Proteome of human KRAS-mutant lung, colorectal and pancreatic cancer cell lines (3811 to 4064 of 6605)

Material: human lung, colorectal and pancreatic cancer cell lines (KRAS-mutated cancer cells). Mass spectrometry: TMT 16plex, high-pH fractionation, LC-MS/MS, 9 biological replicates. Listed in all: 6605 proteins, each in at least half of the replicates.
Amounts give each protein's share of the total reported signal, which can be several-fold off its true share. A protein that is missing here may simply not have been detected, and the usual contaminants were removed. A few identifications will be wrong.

3811. SETD1A (Histone-lysine N-methyltransferase SETD1A) — 45 ppm
3812. HMGN1 (Non-histone chromosomal protein HMG-14) — 45 ppm
3813. PTPRK (Receptor-type tyrosine-protein phosphatase kappa) — 45 ppm
3814. COG6 (Conserved oligomeric Golgi complex subunit 6) — 45 ppm
3815. DBR1 (Lariat debranching enzyme) — 45 ppm
3816. UBL7 (Ubiquitin-like protein 7) — 45 ppm
3817. MICU2 (Calcium uptake protein 2, mitochondrial) — 45 ppm
3818. MYL12B (Myosin regulatory light chain 12B) — 45 ppm
3819. TRAM1 (Translocating chain-associated membrane protein 1) — 45 ppm
3820. VPS25 (Vacuolar protein-sorting-associated protein 25) — 45 ppm
3821. RRP8 (Ribosomal RNA-processing protein 8) — 45 ppm
3822. MRPL41 (Large ribosomal subunit protein mL41) — 45 ppm
3823. TMED7 (Transmembrane emp24 domain-containing protein 7) — 45 ppm
3824. PTPRJ (Receptor-type tyrosine-protein phosphatase eta) — 45 ppm
3825. ACADSB (Short/branched chain specific acyl-CoA dehydrogenase, mitochondrial) — 45 ppm
3826. CAMK1D (Calcium/calmodulin-dependent protein kinase type 1D) — 45 ppm
3827. TRA2B (Transformer-2 protein homolog beta) — 45 ppm
3828. N4BP1 (NEDD4-binding protein 1) — 45 ppm
3829. MARK2 (Serine/threonine-protein kinase MARK2) — 45 ppm
3830. BEND3 (BEN domain-containing protein 3) — 45 ppm
3831. HDHD2 (Haloacid dehalogenase-like hydrolase domain-containing protein 2) — 45 ppm
3832. ERBB2 (Receptor tyrosine-protein kinase erbB-2) — 45 ppm
3833. EYA3 (Protein phosphatase EYA3) — 45 ppm
3834. ARHGEF16 (Rho guanine nucleotide exchange factor 16) — 44 ppm
3835. DNAAF10 (Dynein axonemal assembly factor 10) — 44 ppm
3836. VTI1B (Vesicle transport through interaction with t-SNAREs homolog 1B) — 44 ppm
3837. P3H4 (Endoplasmic reticulum protein SC65) — 44 ppm
3838. MAPKAPK3 (MAP kinase-activated protein kinase 3) — 44 ppm
3839. UBAC1 (Ubiquitin-associated domain-containing protein 1) — 44 ppm
3840. TTI1 (TELO2-interacting protein 1 homolog) — 44 ppm
3841. BRAP (BRCA1-associated protein) — 44 ppm
3842. IFT27 (Intraflagellar transport protein 27 homolog) — 44 ppm
3843. KMT2A (Histone-lysine N-methyltransferase 2A) — 44 ppm
3844. USP6NL (USP6 N-terminal-like protein) — 44 ppm
3845. CLSPN (Claspin) — 44 ppm
3846. TMEM230 (Transmembrane protein 230) — 44 ppm
3847. BSDC1 (BSD domain-containing protein 1) — 44 ppm
3848. DTD1 (D-aminoacyl-tRNA deacylase 1) — 44 ppm
3849. UBASH3B (Ubiquitin-associated and SH3 domain-containing protein B) — 44 ppm
3850. MED18 (Mediator of RNA polymerase II transcription subunit 18) — 44 ppm
3851. MAP2K4 (Dual specificity mitogen-activated protein kinase kinase 4) — 44 ppm
3852. PPP1R14B (Protein phosphatase 1 regulatory subunit 14B) — 44 ppm
3853. DCTN4 (Dynactin subunit 4) — 44 ppm
3854. MALT1 (Mucosa-associated lymphoid tissue lymphoma translocation protein 1) — 44 ppm
3855. STAG1 (Cohesin subunit SA-1) — 44 ppm
3856. MTMR6 (Phosphatidylinositol-3,5-bisphosphate 3-phosphatase MTMR6) — 44 ppm
3857. PDRG1 (p53 and DNA damage-regulated protein 1) — 44 ppm
3858. GCA (Grancalcin) — 44 ppm
3859. ERCC4 (DNA repair endonuclease XPF) — 44 ppm
3860. ANKS1A (Ankyrin repeat and SAM domain-containing protein 1A) — 44 ppm
3861. DUSP12 (Dual specificity protein phosphatase 12) — 44 ppm
3862. TRIM27 (Zinc finger protein RFP) — 44 ppm
3863. ATP5MF (ATP synthase F(0) complex subunit f, mitochondrial) — 44 ppm
3864. POTEJ (POTE ankyrin domain family member J) — 44 ppm
3865. INPP5K (Inositol polyphosphate 5-phosphatase K) — 44 ppm
3866. KIAA2013 (Uncharacterized protein KIAA2013) — 44 ppm
3867. ZNF217 (Zinc finger protein 217) — 44 ppm
3868. ETNK1 (Ethanolamine kinase 1) — 44 ppm
3869. CNOT11 (CCR4-NOT transcription complex subunit 11) — 43 ppm
3870. NAGLU (Alpha-N-acetylglucosaminidase) — 43 ppm
3871. POLR2I (DNA-directed RNA polymerase II subunit RPB9) — 43 ppm
3872. ARL6IP1 (ADP-ribosylation factor-like protein 6-interacting protein 1) — 43 ppm
3873. AKAP11 (A-kinase anchor protein 11) — 43 ppm
3874. ESS2 (Splicing factor ESS-2 homolog) — 43 ppm
3875. SLC35A2 (UDP-galactose translocator) — 43 ppm
3876. GLYR1 (Cytokine-like nuclear factor N-PAC) — 43 ppm
3877. TUBGCP4 (Gamma-tubulin complex component 4) — 43 ppm
3878. PTCD1 (Pentatricopeptide repeat-containing protein 1, mitochondrial) — 43 ppm
3879. CCNY (Cyclin-Y) — 43 ppm
3880. GPC1 (Glypican-1) — 43 ppm
3881. USP16 (Ubiquitin carboxyl-terminal hydrolase 16) — 43 ppm
3882. CUX1 (Homeobox protein cut-like 1) — 43 ppm
3883. CAMK1 (Calcium/calmodulin-dependent protein kinase type 1) — 43 ppm
3884. DAB2 (Disabled homolog 2) — 43 ppm
3885. GOLM2 (Protein GOLM2) — 43 ppm
3886. DOLPP1 (Dolichyldiphosphatase 1) — 43 ppm
3887. STX10 (Syntaxin-10) — 43 ppm
3888. VPS72 (Vacuolar protein sorting-associated protein 72 homolog) — 43 ppm
3889. LPGAT1 (Acyl-CoA:lysophosphatidylglycerol acyltransferase 1) — 43 ppm
3890. NAAA (N-acylethanolamine-hydrolyzing acid amidase) — 43 ppm
3891. PRKRIP1 (PRKR-interacting protein 1) — 43 ppm
3892. TANC1 (Protein TANC1) — 43 ppm
3893. GATC (Glutamyl-tRNA(Gln) amidotransferase subunit C, mitochondrial) — 43 ppm
3894. LRRC41 (Leucine-rich repeat-containing protein 41) — 43 ppm
3895. ZFAND1 (AN1-type zinc finger protein 1) — 43 ppm
3896. ACOX3 (Peroxisomal acyl-coenzyme A oxidase 3) — 43 ppm
3897. S100P (Protein S100-P) — 43 ppm, detected in 6 of 9
3898. WASH2P (WAS protein family homolog 2) — 43 ppm
3899. PRAF2 (PRA1 family protein 2) — 43 ppm
3900. SERPINB2 (Plasminogen activator inhibitor 2) — 43 ppm
3901. GOLGA7 (Golgin subfamily A member 7) — 42 ppm
3902. ZC3HAV1L (Zinc finger CCCH-type antiviral protein 1-like) — 42 ppm
3903. SCO2 (Protein SCO2 homolog, mitochondrial) — 42 ppm
3904. MADD (MAP kinase-activating death domain protein) — 42 ppm
3905. PPOX (Protoporphyrinogen oxidase) — 42 ppm
3906. MORF4L1 (Mortality factor 4-like protein 1) — 42 ppm
3907. DAP (Death-associated protein 1) — 42 ppm
3908. VTI1A (Vesicle transport through interaction with t-SNAREs homolog 1A) — 42 ppm
3909. KYNU (Kynureninase) — 42 ppm
3910. UTP3 (Something about silencing protein 10) — 42 ppm
3911. NAGA (Alpha-N-acetylgalactosaminidase) — 42 ppm
3912. SNRPF (Small nuclear ribonucleoprotein F) — 42 ppm
3913. NDUFB8 (NADH dehydrogenase [ubiquinone] 1 beta subcomplex subunit 8, mitochondrial) — 42 ppm
3914. EXOSC4 (Exosome complex component RRP41) — 42 ppm
3915. GPN1 (GPN-loop GTPase 1) — 42 ppm
3916. SNUPN (Snurportin-1) — 42 ppm
3917. SMG7 (Nonsense-mediated mRNA decay factor SMG7) — 42 ppm
3918. TNFRSF10A (Tumor necrosis factor receptor superfamily member 10A) — 42 ppm
3919. GUSB (Beta-glucuronidase) — 42 ppm
3920. NME1 (Nucleoside diphosphate kinase A) — 42 ppm
3921. C8orf82 (UPF0598 protein C8orf82) — 42 ppm
3922. MAP3K7 (Mitogen-activated protein kinase kinase kinase 7) — 42 ppm
3923. MRC2 (C-type mannose receptor 2) — 42 ppm
3924. CHD3 (Chromodomain-helicase-DNA-binding protein 3) — 42 ppm
3925. CRLF3 (Cytokine receptor-like factor 3) — 42 ppm
3926. SMYD5 (Protein-lysine N-trimethyltransferase SMYD5) — 42 ppm
3927. ORC1 (Origin recognition complex subunit 1) — 42 ppm
3928. TOR3A (Torsin-3A) — 42 ppm
3929. LMF2 (Lipase maturation factor 2) — 42 ppm
3930. PTPN14 (Tyrosine-protein phosphatase non-receptor type 14) — 42 ppm
3931. BCL9L (B-cell CLL/lymphoma 9-like protein) — 42 ppm
3932. PRMT7 (Protein arginine N-methyltransferase 7) — 42 ppm
3933. IFT57 (Intraflagellar transport protein 57 homolog) — 42 ppm
3934. TUT7 (Terminal uridylyltransferase 7) — 42 ppm
3935. THEM6 (Protein THEM6) — 42 ppm
3936. SLC5A6 (Sodium-dependent multivitamin transporter) — 42 ppm
3937. H2BC20P (Putative histone H2B type 2-C) — 42 ppm
3938. RABEPK (Rab9 effector protein with kelch motifs) — 42 ppm
3939. GPAT3 (Glycerol-3-phosphate acyltransferase 3) — 42 ppm
3940. MGST3 (Glutathione S-transferase 3, mitochondrial) — 42 ppm
3941. IRF2BP1 (Interferon regulatory factor 2-binding protein 1) — 42 ppm
3942. FBXO28 (F-box only protein 28) — 41 ppm
3943. HPS6 (BLOC-2 complex member HPS6) — 41 ppm
3944. BLM (RecQ-like DNA helicase BLM) — 41 ppm
3945. UBXN4 (UBX domain-containing protein 4) — 41 ppm
3946. GINS1 (DNA replication complex GINS protein PSF1) — 41 ppm
3947. DHODH (Dihydroorotate dehydrogenase (quinone), mitochondrial) — 41 ppm
3948. AGR2 (Anterior gradient protein 2 homolog) — 41 ppm
3949. DSN1 (Kinetochore-associated protein DSN1 homolog) — 41 ppm
3950. TOMM5 (Mitochondrial import receptor subunit TOM5 homolog) — 41 ppm
3951. TOR4A (Torsin-4A) — 41 ppm
3952. ZNF830 (Zinc finger protein 830) — 41 ppm
3953. CTDP1 (RNA polymerase II subunit A C-terminal domain phosphatase) — 41 ppm
3954. RANBP9 (Ran-binding protein 9) — 41 ppm
3955. RIOK1 (Serine/threonine-protein kinase RIO1) — 41 ppm
3956. ARHGAP32 (Rho GTPase-activating protein 32) — 41 ppm
3957. MIF4GD (MIF4G domain-containing protein) — 41 ppm
3958. RBPMS (RNA-binding protein with multiple splicing) — 41 ppm
3959. PHACTR4 (Phosphatase and actin regulator 4) — 41 ppm
3960. ATP6V1F (V-type proton ATPase subunit F) — 41 ppm
3961. SPG21 (Maspardin) — 41 ppm
3962. VPS16 (Vacuolar protein sorting-associated protein 16 homolog) — 41 ppm
3963. ANO10 (Anoctamin-10) — 41 ppm
3964. SMURF2 (E3 ubiquitin-protein ligase SMURF2) — 41 ppm
3965. LSM3 (U6 snRNA-associated Sm-like protein LSm3) — 41 ppm
3966. MAPRE2 (Microtubule-associated protein RP/EB family member 2) — 41 ppm
3967. IMP4 (U3 small nucleolar ribonucleoprotein protein IMP4) — 41 ppm
3968. TCF3 (Transcription factor E2-alpha) — 41 ppm
3969. MRPS15 (Small ribosomal subunit protein uS15m) — 41 ppm
3970. SPG7 (Mitochondrial inner membrane m-AAA protease component paraplegin) — 41 ppm
3971. TRIT1 (tRNA dimethylallyltransferase) — 41 ppm
3972. RBM6 (RNA-binding protein 6) — 41 ppm
3973. UBP1 (Upstream-binding protein 1) — 41 ppm
3974. TACC2 (Transforming acidic coiled-coil-containing protein 2) — 41 ppm
3975. RAB27A (Ras-related protein Rab-27A) — 41 ppm
3976. GBP1 (Guanylate-binding protein 1) — 40 ppm
3977. APOBEC3F (DNA dC->dU-editing enzyme APOBEC-3F) — 40 ppm
3978. NSD3 (Histone-lysine N-methyltransferase NSD3) — 40 ppm
3979. GPR107 (Protein GPR107) — 40 ppm
3980. KHDC4 (KH homology domain-containing protein 4) — 40 ppm
3981. ZBTB8OS (Protein archease) — 40 ppm
3982. DAPK1 (Death-associated protein kinase 1) — 40 ppm
3983. CDC20 (Cell division cycle protein 20 homolog) — 40 ppm
3984. RILPL1 (RILP-like protein 1) — 40 ppm
3985. COL6A1 (Collagen alpha-1(VI) chain) — 40 ppm
3986. ALG2 (Alpha-1,3/1,6-mannosyltransferase ALG2) — 40 ppm
3987. ZMYM3 (Zinc finger MYM-type protein 3) — 40 ppm
3988. MGAT4B (Alpha-1,3-mannosyl-glycoprotein 4-beta-N-acetylglucosaminyltransferase B) — 40 ppm
3989. HMGCR (3-hydroxy-3-methylglutaryl-coenzyme A reductase) — 40 ppm
3990. TNFAIP2 (Tumor necrosis factor alpha-induced protein 2) — 40 ppm
3991. PTRH1 (Peptidyl-tRNA hydrolase) — 40 ppm
3992. HLA-A (HLA class I histocompatibility antigen, A alpha chain) — 40 ppm
3993. TTF2 (Transcription termination factor 2) — 40 ppm
3994. BRD3 (Bromodomain-containing protein 3) — 40 ppm
3995. HSCB (Iron-sulfur cluster co-chaperone protein HscB) — 40 ppm
3996. MCAM (Cell surface glycoprotein MUC18) — 40 ppm
3997. MARS2 (Methionine--tRNA ligase, mitochondrial) — 40 ppm
3998. SCAF8 (SR-related and CTD-associated factor 8) — 40 ppm
3999. LANCL1 (Glutathione S-transferase LANCL1) — 40 ppm
4000. UBE2G2 (Ubiquitin-conjugating enzyme E2 G2) — 40 ppm
4001. MED7 (Mediator of RNA polymerase II transcription subunit 7) — 40 ppm
4002. PRPF39 (Pre-mRNA-processing factor 39) — 40 ppm
4003. CRADD (Death domain-containing protein CRADD) — 40 ppm
4004. UFSP2 (Ufm1-specific protease 2) — 40 ppm
4005. DIAPH3 (Protein diaphanous homolog 3) — 40 ppm
4006. WDR74 (WD repeat-containing protein 74) — 40 ppm
4007. SMYD2 (N-lysine methyltransferase SMYD2) — 40 ppm
4008. MYORG (Myogenesis-regulating glycosidase) — 40 ppm
4009. WBP2 (WW domain-binding protein 2) — 40 ppm
4010. SEPTIN8 (Septin-8) — 40 ppm
4011. PURB (Transcriptional regulator protein Pur-beta) — 40 ppm
4012. ARHGAP27 (Rho GTPase-activating protein 27) — 39 ppm
4013. TAP2 (Antigen peptide transporter 2) — 39 ppm
4014. PPFIBP2 (Liprin-beta-2) — 39 ppm
4015. RASA2 (Ras GTPase-activating protein 2) — 39 ppm
4016. SHARPIN (Sharpin) — 39 ppm
4017. CBS (Cystathionine beta-synthase-like protein) — 39 ppm
4018. HPS5 (BLOC-2 complex member HPS5) — 39 ppm
4019. RMND5A (E3 ubiquitin-protein transferase RMND5A) — 39 ppm
4020. CEP170B (Centrosomal protein of 170 kDa protein B) — 39 ppm
4021. PLBD2 (Putative phospholipase B-like 2) — 39 ppm
4022. SYNPO (Synaptopodin) — 39 ppm
4023. MTX3 (Metaxin-3) — 39 ppm
4024. KAT8 (Histone acetyltransferase KAT8) — 39 ppm
4025. TRIM3 (Tripartite motif-containing protein 3) — 39 ppm
4026. HNMT (Histamine N-methyltransferase) — 39 ppm
4027. VPS8 (Vacuolar protein sorting-associated protein 8 homolog) — 39 ppm
4028. FHIP2A (FHF complex subunit HOOK interacting protein 2A) — 39 ppm
4029. CDH1 (Cadherin-1) — 39 ppm
4030. NOPCHAP1 (NOP protein chaperone 1) — 39 ppm
4031. RHOC (Rho-related GTP-binding protein RhoC) — 39 ppm
4032. DNAJB6 (DnaJ homolog subfamily B member 6) — 39 ppm
4033. PATJ (InaD-like protein) — 39 ppm
4034. SDF2 (Stromal cell-derived factor 2) — 39 ppm
4035. MTMR2 (Phosphatidylinositol-3,5-bisphosphate 3-phosphatase MTMR2) — 39 ppm
4036. NOVA2 (RNA-binding protein Nova-2) — 39 ppm
4037. SMAD4 (Mothers against decapentaplegic homolog 4) — 39 ppm
4038. SIL1 (Nucleotide exchange factor SIL1) — 39 ppm
4039. SAMD4B (Protein Smaug homolog 2) — 39 ppm
4040. TAPBP (Tapasin) — 39 ppm
4041. MCM2 (DNA replication licensing factor MCM2) — 39 ppm
4042. VPS37A (Vacuolar protein sorting-associated protein 37A) — 39 ppm
4043. EPB41L5 (Band 4.1-like protein 5) — 39 ppm
4044. MRPS2 (Small ribosomal subunit protein uS2m) — 39 ppm
4045. TFB1M (Dimethyladenosine transferase 1, mitochondrial) — 39 ppm
4046. TMCO1 (Calcium load-activated calcium channel) — 39 ppm
4047. LSM12 (Protein LSM12) — 39 ppm
4048. DIP2A (Disco-interacting protein 2 homolog A) — 39 ppm
4049. MELTF (Melanotransferrin) — 39 ppm
4050. HMOX1 (Heme oxygenase 1) — 39 ppm
4051. COX15 (Heme A synthase COX15) — 39 ppm
4052. AGO1 (Protein argonaute-1) — 39 ppm
4053. C11orf98 (Uncharacterized protein C11orf98) — 38 ppm
4054. MYL6B (Myosin light chain 6B) — 38 ppm
4055. NUF2 (Kinetochore protein Nuf2) — 38 ppm
4056. RPL36A (Large ribosomal subunit protein eL42) — 38 ppm
4057. NCKIPSD (NCK-interacting protein with SH3 domain) — 38 ppm
4058. TMED8 (Protein TMED8) — 38 ppm
4059. STARD5 (StAR-related lipid transfer protein 5) — 38 ppm
4060. RGPD5 (RANBP2-like and GRIP domain-containing protein 5/6) — 38 ppm
4061. MTMR1 (Phosphatidylinositol-3-phosphate phosphatase MTMR1) — 38 ppm
4062. PLSCR1 (Phospholipid scramblase 1) — 38 ppm
4063. DNAJC19 (Mitochondrial import inner membrane translocase subunit TIM14) — 38 ppm
4064. AURKB (Aurora kinase B) — 38 ppm